**CDC5L, Cell division cycle 5 like in Chlorocebus sabaeus [A0A0D9RJ55]**

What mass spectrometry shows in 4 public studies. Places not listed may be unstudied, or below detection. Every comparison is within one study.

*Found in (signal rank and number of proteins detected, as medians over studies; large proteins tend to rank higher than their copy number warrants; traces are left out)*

* Vero E6 cells  #520 of 5100 (2 studies, 390 to 650)
* COS-7 cells  #700 of 7900 (1 study)
* Vero E6 cells (Chlorocebus sabaeus with Severe acute respiratory syndrome coronavirus 2)  #680 of 4400 (3 studies, 280 to 750)